Homo sapiens CD151 (CD151 antigen) (entries 1 to 273 of 821)

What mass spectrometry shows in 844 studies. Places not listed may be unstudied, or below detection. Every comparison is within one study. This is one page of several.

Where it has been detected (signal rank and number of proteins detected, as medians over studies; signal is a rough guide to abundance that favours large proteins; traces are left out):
IMR-90 cells  rank 69 of 7500 (1 study)
thoracic aorta  rank 120 of 6800 (1 study)
MFM223 and MDA-MB-231 cells  rank 240 of 6900 (1 study)
3D bone model  rank 210 of 3300 (1 study)
astrocytes  rank 340 of 4800 (2 studies, 300 to 380)
aortic valve  rank 320 of 3800 (1 study)
iPSC-derived astrocytes  rank 450 of 6800 (3 studies, 340 to 2900)
temporal artery  rank 400 of 4200 (1 study)
liver endothelial cells  rank 590 of 8400 (1 study)
gingival fibroblasts (Homo sapiens with Human alphaherpesvirus 1)  rank 460 of 5200 (1 study)
LS174T cells  rank 530 of 6000 (1 study)
SK-MEL-147 cells  rank 610 of 8000 (1 study)
BEAS-2B cells  rank 510 of 5100 (2 studies, 430 to 590)
kidney endothelial cells  rank 650 of 8500 (1 study)
bone marrow stromal cells  rank 380 of 2800 (2 studies, 350 to 420)
cardiac endothelial cells  rank 660 of 8400 (1 study)
blood outgrowth endothelial cells  rank 660 of 8300 (1 study)
BLM cells  rank 660 of 7700 (1 study)
glomeruli  rank 330 of 1900 (3 studies, 270 to 1300)
lung endothelial cells  rank 710 of 8500 (1 study)
PEO1 cells  rank 620 of 6300 (1 study)
SCC-25 cells  rank 440 of 3300 (1 study)
amniotic fluid cells  rank 410 of 2700 (1 study)
synovial membrane  rank 660 of 7000 (1 study)
brain endothelial cells  rank 740 of 8500 (1 study)
myotubes  rank 560 of 4800 (1 study)
occipital artery  rank 520 of 4200 (1 study)
MDA-MB-435 cells  rank 360 of 2000 (1 study)
CHME3 cells  rank 510 of 3800 (1 study)
valve interstitial cells  rank 730 of 7600 (1 study)
astrocytes (Homo sapiens with Severe acute respiratory syndrome coronavirus 2)  rank 630 of 5600 (1 study)
hepatic stellate cells  rank 700 of 6400 (1 study)
A431 cells  rank 780 of 8000 (2 studies, 250 to 1300)
interventricular septum  rank 650 of 5400 (1 study)
astrocytes (Homo sapiens with Human immunodeficiency virus 1 with Severe acute respiratory syndrome coronavirus 2)  rank 660 of 5600 (1 study)
tumor pericytes  rank 660 of 5600 (1 study)
proximal tubular epithelial cells  rank 730 of 6400 (1 study)
glioma stem cells  rank 780 of 7000 (3 studies, 680 to 3000)
NCI-H23 cells  rank 680 of 5400 (2 studies, 550 to 820)
femoral artery  rank 560 of 3600 (1 study)
RPE1 cells  rank 640 of 4600 (3 studies, 610 to 1100)
mesangial cells  rank 840 of 6800 (1 study)
skin fibroblasts  rank 680 of 4400 (7 studies, 380 to 840)
intrahepatic cholangiocarcinoma cell lines  rank 540 of 2700 (1 study)
pericytes  rank 850 of 6500 (1 study)
cardiac fibroblasts  rank 670 of 3900 (1 study)
platelets  rank 610 of 3300 (4 studies, 420 to 800)
liver sinusoidal endothelial cells  rank 960 of 6800 (1 study)
ARPE-19 cells  rank 950 of 6600 (2 studies, 340 to 1600)
A549-ACE2 cells (Homo sapiens with Severe acute respiratory syndrome-related coronavirus)  rank 890 of 5700 (1 study)
heart  rank 780 of 4200 (3 studies, 610 to 1900)
BJ-5ta cells  rank 980 of 6400 (1 study)
carotid atherosclerotic plaque  rank 810 of 4400 (1 study)
appendix  rank 550 of 2000 (1 study)
lung  rank 960 of 5800 (5 studies, 660 to 4600)
differentiated neural progenitor cells  rank 980 of 5900 (1 study)
anterior lens capsule  rank 940 of 5500 (1 study)
KGN cells  rank 820 of 4100 (3 studies, 320 to 1000)
ReN-derived astrocytes  rank 620 of 2300 (1 study)
dermal fibroblasts  rank 950 of 5300 (10 studies, middle half 530 to 1400)
Calu-3 cells  rank 1100 of 7400 (2 studies, 990 to 1300)
Panc-1 cells  rank 1000 of 6200 (6 studies, 450 to 3200)
visceral adipose tissue  rank 620 of 2300 (3 studies, 480 to 1000)
adipose-derived stem cells  rank 730 of 3100 (1 study)
blood  rank 780 of 3400 (1 study)
fibroblasts  rank 1000 of 5700 (6 studies, 540 to 2900)
SaOS-2 cells  rank 1100 of 7000 (1 study)
H441 cells  rank 1200 of 7600 (3 studies, 1100 to 1600)
subcutaneous adipose tissue  rank 750 of 3100 (4 studies, 400 to 990)
aortic endothelial cells  rank 1100 of 6100 (2 studies, 760 to 1400)
HPNE cells  rank 960 of 4900 (1 study)
HT-1080 cells  rank 970 of 5000 (5 studies, 480 to 1600)
lung microvascular endothelial cells  rank 930 of 4600 (1 study)
OV231 cells  rank 1200 of 7200 (1 study)
LNCaP AI cells  rank 1100 of 6700 (1 study)
bone marrow stromal stem cells  rank 850 of 3700 (1 study)
OVCAR-3 cells  rank 1300 of 8700 (2 studies, 1100 to 1600)
QBI-293 cells  rank 1200 of 7000 (1 study)
cardiac microtissue  rank 820 of 3300 (1 study)
pericytes (Homo sapiens with Human immunodeficiency virus 1 with Severe acute respiratory syndrome coronavirus 2)  rank 1200 of 6500 (1 study)
placenta barrier model  rank 1200 of 7000 (1 study)
HFFF2 cells  rank 1200 of 6700 (1 study)
NCI-H1975 cells  rank 1300 of 7900 (1 study)
melanoma  rank 1200 of 7300 (3 studies, 1200 to 3300)
A549 cells  rank 1200 of 6300 (24 studies, middle half 820 to 1900)
neuroepithelial stem cells  rank 830 of 3200 (1 study)
limbal epithelial stem cells  rank 950 of 4100 (1 study)
placental villi  rank 850 of 3200 (1 study)
AGS cells  rank 1100 of 5300 (3 studies, 920 to 1600)
right atrial appendage  rank 940 of 3900 (1 study)
left ventricle myocardium  rank 810 of 2800 (1 study)
U-87 MG cells  rank 1300 of 7400 (3 studies, 1300 to 1600)
colon  rank 1000 of 4600 (4 studies, 550 to 2500)
MCF10A cells  rank 1200 of 6300 (7 studies, 350 to 5100)
osteoblasts  rank 1300 of 7100 (1 study)
cholangiocytes  rank 1300 of 7500 (1 study)
induced hepatocytes  rank 1200 of 5900 (1 study)
SUM159PT cells  rank 1200 of 6400 (2 studies, 700 to 1800)
Ishikawa cells  rank 1300 of 6800 (1 study)
myocardium  rank 830 of 2800 (1 study)
EA.hy926 cells  rank 1400 of 7900 (2 studies, 1300 to 1500)
pericytes (Homo sapiens with Severe acute respiratory syndrome coronavirus 2)  rank 1300 of 6500 (1 study)
KM12C cells  rank 1300 of 6800 (1 study)
MRC-5 cells  rank 1200 of 5900 (1 study)
LPS141 cells  rank 1300 of 6600 (1 study)
endothelial colony forming cells  rank 1400 of 8300 (1 study)
HSMM-C3 cells  rank 1000 of 4100 (1 study)
hTERT RPE-1 cells  rank 1300 of 7100 (3 studies, 890 to 1600)
PC-3 cells  rank 1300 of 6900 (7 studies, 640 to 4100)
OECM-1 cells  rank 1300 of 6700 (1 study)
iPSC-derived cardioids  rank 1100 of 4600 (1 study)
bone marrow mesenchymal stromal cells  rank 1100 of 4800 (2 studies, 800 to 1400)
pancreatic stellate cells  rank 830 of 2600 (2 studies, 650 to 1000)
skin mast cells  rank 880 of 2900 (1 study)
HT-29 cells  rank 1400 of 7500 (5 studies, 990 to 4600)
alveolar type 2 epithelial cells  rank 850 of 2600 (1 study)
prostate tumor orthograft (Homo sapiens with Mus musculus)  rank 910 of 3000 (1 study)
MRC-5 cells (Homo sapiens with Simian adenovirus Y25 with Severe acute respiratory syndrome coronavirus 2)  rank 1300 of 5900 (1 study)
786-O cells  rank 620 of 1400 (2 studies, 290 to 950)
synovial fibroblasts  rank 1100 of 4100 (2 studies, 420 to 1800)
head and neck squamous cell carcinoma tumor  rank 1600 of 9200 (1 study)
SK-OV-3 cells  rank 1200 of 4900 (2 studies, 1000 to 1400)
RCC4 cells  rank 1400 of 6300 (1 study)
hTERT-BJ-5ta fibroblasts  rank 840 of 2300 (1 study)
T24 cells  rank 1300 of 5700 (3 studies, 230 to 3700)
amnion  rank 800 of 2100 (1 study)
Calu-3 cells (Homo sapiens with Severe acute respiratory syndrome coronavirus 2)  rank 1500 of 7400 (4 studies, 950 to 5100)
pancreatic ductal adenocarcinoma cells  rank 670 of 1400 (1 study)
low-grade serous ovarian carcinoma cell lines  rank 1300 of 5500 (1 study)
Ewing sarcoma cells  rank 1500 of 7300 (1 study)
colon submucosa/wall  rank 980 of 3000 (1 study)
A549 cells (Homo sapiens with Influenza A virus)  rank 1700 of 8600 (3 studies, 1400 to 2000)
UM-UC-3 cells  rank 1300 of 5200 (1 study)
embryo  rank 620 of 1200 (1 study)
blood platelets  rank 920 of 2600 (4 studies, 160 to 2400)
germinal vesicle oocytes  rank 1400 of 6000 (1 study)
maternal-fetal contact region  rank 630 of 1200 (1 study)
trophectoderm-like cells  rank 1700 of 8600 (1 study)
brain microvascular endothelial cells  rank 1300 of 4900 (5 studies, 960 to 1600)
SW480 cells  rank 1600 of 7400 (6 studies, 850 to 1900)
gastric cancer cell lines  rank 1600 of 7500 (1 study)
iPSC-derived astrocytes (Homo sapiens with JC polyomavirus)  rank 1600 of 7600 (1 study)
HUVEC  rank 1500 of 6500 (5 studies, 930 to 2800)
lung adenocarcinoma cells  rank 1600 of 7100 (2 studies, 1200 to 1900)
prostate cancer organoids  rank 1600 of 7100 (1 study)
adipose tissue mast cells  rank 1000 of 3000 (1 study)
proximal colon  rank 740 of 1600 (1 study)
1BR3-hTERT cells  rank 1600 of 7400 (1 study)
cancer-associated fibroblasts  rank 1500 of 6700 (2 studies, 1100 to 2000)
H1299 cells  rank 1600 of 7500 (2 studies, 1400 to 1900)
meibomian gland carcinoma cells  rank 1200 of 3800 (1 study)
SGBS preadipocytes  rank 970 of 2600 (1 study)
N/TERT-1 keratinocytes  rank 1600 of 6900 (1 study)
H4 cells  rank 1400 of 5100 (1 study)
mesenchymal stem cells  rank 1400 of 5100 (4 studies, 820 to 2600)
BJ fibroblasts  rank 960 of 2500 (1 study)
EBC-1 cells  rank 1600 of 7100 (1 study)
SF188 cells  rank 1000 of 2800 (1 study)
muscle-tendon tissue  rank 1100 of 3000 (1 study)
Huh7 cells  rank 1600 of 7200 (11 studies, middle half 1200 to 2500)
U2OS cells  rank 1600 of 6500 (14 studies, middle half 1300 to 2600)
Caki-1 cells  rank 680 of 1200 (1 study)
jejunal enterocytes  rank 1500 of 6200 (1 study)
MDA-MB-231 cells  rank 1400 of 4900 (24 studies, middle half 790 to 1600)
Capan-2 cells  rank 970 of 2400 (3 studies, 860 to 1100)
SW620 cells  rank 1600 of 6800 (3 studies, 700 to 2000)
kidney organoids  rank 1300 of 4200 (1 study)
placental villi (Homo sapiens with Zika virus)  rank 1100 of 3200 (1 study)
luminal progenitor cells  rank 1500 of 5800 (1 study)
distal colon  rank 790 of 1600 (1 study)
GAMG cells  rank 1700 of 7000 (2 studies, 1200 to 2100)
2-cell embryo  rank 1600 of 6100 (1 study)
T-REx-293 cells  rank 1900 of 8900 (1 study)
colorectal cancer organoids  rank 1600 of 6400 (1 study)
enteroids  rank 1600 of 6300 (1 study)
Merkel cell carcinoma xenograft tumor (Homo sapiens with Mus musculus)  rank 2100 of 11000 (1 study)
Hs 578T cells  rank 1600 of 5800 (1 study)
NCI-H2030 cells  rank 1600 of 6200 (1 study)
SK-MEL-2 cells  rank 1700 of 6600 (1 study)
JHOC-5 cells  rank 1700 of 6900 (2 studies, 1200 to 2300)
A549 cells (Homo sapiens with Severe acute respiratory syndrome coronavirus 2)  rank 1500 of 5500 (2 studies, 740 to 2300)
intracellular in epithelial cells (Pseudomonas aeruginosa with Homo sapiens)  rank 1300 of 4200 (1 study)
HPAF-II cells  rank 1300 of 3800 (2 studies, 1200 to 1300)
AC16 cells  rank 1700 of 6500 (2 studies, 1200 to 2200)
foreskin fibroblasts  rank 1100 of 3000 (3 studies, 850 to 1700)
iPSC-derived midbrain dopaminergic neurons  rank 1700 of 6800 (2 studies, 1600 to 1900)
kidney tubular epithelial cells  rank 2000 of 9200 (1 study)
SK-HEP-1 cells  rank 1300 of 3600 (1 study)
SK-MEL-28 cells  rank 2200 of 11000 (1 study)
thrombus  rank 890 of 1800 (2 studies, 610 to 1200)
DU145 cells  rank 1700 of 6200 (2 studies, 930 to 2400)
tumor  rank 1700 of 6200 (1 study)
RPTEC/TERT1 cells  rank 1400 of 4000 (1 study)
MelJuSo cells  rank 1500 of 5000 (2 studies, 1400 to 1600)
DLD-1 cells  rank 1800 of 6600 (5 studies, 800 to 3400)
meninges  rank 1100 of 2800 (2 studies, 840 to 1400)
epithelial cells  rank 1200 of 2900 (1 study)
seminal vesicle  rank 930 of 1800 (1 study)
CuFi-5 cells  rank 1300 of 3700 (1 study)
terminal ileum  rank 860 of 1500 (1 study)
skeletal muscle myotubes  rank 1300 of 3600 (1 study)
HLE-B3 cells  rank 1500 of 4600 (1 study)
OKF6/TERT1 cells  rank 1400 of 4100 (1 study)
SW1990 cells  rank 1900 of 7000 (1 study)
pancreatic tumor  rank 2000 of 8200 (2 studies, 1100 to 3000)
breast  rank 1800 of 6600 (2 studies, 1600 to 2000)
HSC-6 cells  rank 1300 of 3200 (1 study)
HaCaT cells  rank 1600 of 4900 (6 studies, 1100 to 2600)
H226 cells  rank 1300 of 3100 (1 study)
patient-derived tumoroids  rank 1900 of 6600 (1 study)
myoblasts  rank 1400 of 3400 (1 study)
HEL cells  rank 1700 of 5500 (1 study)
U251 cells  rank 1700 of 5400 (3 studies, 1300 to 2200)
prostate cancer cells  rank 2200 of 8400 (2 studies, 1200 to 3100)
cultured cancer cells  rank 2200 of 8300 (1 study)
nasal mucosa  rank 1500 of 4000 (1 study)
primary hepatocytes  rank 1800 of 5400 (2 studies, 1700 to 1800)
aortic smooth muscle cells  rank 1700 of 5300 (1 study)
myoblasts (Homo sapiens with Zika virus)  rank 1400 of 3300 (1 study)
colon mucosa  rank 1600 of 4600 (2 studies, 1500 to 1800)
BT-474 cells  rank 2200 of 8000 (2 studies, 1500 to 2900)
EGI-1 cells  rank 1900 of 5800 (1 study)
dermal lymphatic endothelial cells  rank 1700 of 4600 (1 study)
granulosa cells  rank 1400 of 3400 (1 study)
glioblastoma cells  rank 2300 of 8700 (2 studies, 1000 to 3600)
BT-20 cells  rank 2200 of 8100 (1 study)
glomerulus  rank 1000 of 1700 (2 studies, 910 to 1100)
HEK293 cells  rank 2100 of 7100 (23 studies, middle half 1500 to 3600)
SK-N-SH cells  rank 1500 of 3300 (1 study)
RD cells  rank 2200 of 7700 (2 studies, 1800 to 2700)
TIG-3 cells  rank 2100 of 6700 (1 study)
SU.86.86 cells  rank 2300 of 7900 (1 study)
exocrine pancreas parenchyma  rank 1300 of 2500 (1 study)
WI-38 cells  rank 1300 of 2500 (1 study)
DKFZ-BT40 cells  rank 1900 of 5600 (1 study)
LS180 cells  rank 2700 of 11000 (1 study)
A549 cells (Homo sapiens with Simian adenovirus Y25 with Severe acute respiratory syndrome coronavirus 2)  rank 2100 of 6400 (1 study)
HL-60 cells  rank 1900 of 5500 (2 studies, 1800 to 2100)
BT-549 cells  rank 2200 of 7000 (3 studies, 920 to 4100)
LN-229 cells  rank 1400 of 2900 (1 study)
HCT116 cells  rank 2000 of 6000 (20 studies, middle half 1700 to 2600)
skin  rank 1900 of 5000 (4 studies, 420 to 2600)
ovarian carcinoma  rank 1800 of 4400 (1 study)
OV81.2 cells  rank 2200 of 7200 (1 study)
renal proximal tubular epithelial cells (Homo sapiens with BK polyomavirus)  rank 2300 of 7500 (1 study)
kidney  rank 1500 of 3100 (2 studies, 1300 to 1600)
renal proximal tubular epithelial cells  rank 2300 of 7500 (1 study)
glioblastoma primary cells  rank 1500 of 3200 (1 study)
HMEC-1 cells  rank 1500 of 3300 (1 study)
monocyte-derived macrophages  rank 2100 of 5900 (3 studies, 1000 to 3900)
NCI-H660 cells  rank 2600 of 9500 (1 study)
iPSC-derived retinal pigment epithelium  rank 2300 of 7600 (1 study)
143B cells  rank 1800 of 4500 (1 study)
induced neurons  rank 2500 of 8700 (2 studies, 2300 to 2800)
MIA PaCa-2 cells  rank 2000 of 5200 (11 studies, middle half 1600 to 3100)
rectal cancer  rank 1700 of 4000 (1 study)
HPDE cells  rank 1400 of 2500 (1 study)
PSN1 cells  rank 2600 of 8900 (1 study)
SNU-387 cells  rank 2200 of 6300 (2 studies, 1100 to 3200)
LX-2 cells  rank 2300 of 7300 (2 studies, 200 to 4500)
THP-1 macrophages  rank 2000 of 5500 (3 studies, 1600 to 3300)
22Rv1 cells  rank 2200 of 6300 (4 studies, 1200 to 4000)
skin organoid epidermis  rank 2300 of 7100 (1 study)
KURAMOCHI cells  rank 2000 of 5100 (1 study)
HepaRG cells  rank 1300 of 2200 (1 study)
intestinal organoid monolayers (Homo sapiens with microbial community)  rank 2200 of 6300 (1 study)
podocytes  rank 1400 of 2700 (2 studies, 1300 to 1600)
semen  rank 1200 of 1800 (1 study)
nasal epithelium ALI culture  rank 1800 of 4300 (1 study)
left atrium  rank 2000 of 5300 (1 study)
skeletal muscle  rank 2000 of 4900 (2 studies, 1700 to 2200)
coronary artery smooth muscle cells  rank 1700 of 3600 (2 studies, 1600 to 1700)
HFFF-TERT fibroblasts (Homo sapiens with Vaccinia virus)  rank 2300 of 6900 (2 studies)